# UBQLN1 (Uncharacterized protein) in Gallus gallus

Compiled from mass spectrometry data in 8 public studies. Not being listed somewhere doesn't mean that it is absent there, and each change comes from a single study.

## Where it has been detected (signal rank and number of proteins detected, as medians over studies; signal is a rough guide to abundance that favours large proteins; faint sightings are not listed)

chondrogenic micromass culture | #1400 of 5900 (1 study)
liver | #1100 of 3300 (2 studies, 820 to 1400)
DT40 cells | #1800 of 5100 (2 studies, 1700 to 1900)
bursa of Fabricius (Gallus gallus with Reticuloendotheliosis virus) | #2200 of 5600 (1 study)
midbrain | #2300 of 5800 (1 study)
brain | #4300 of 6300 (1 study)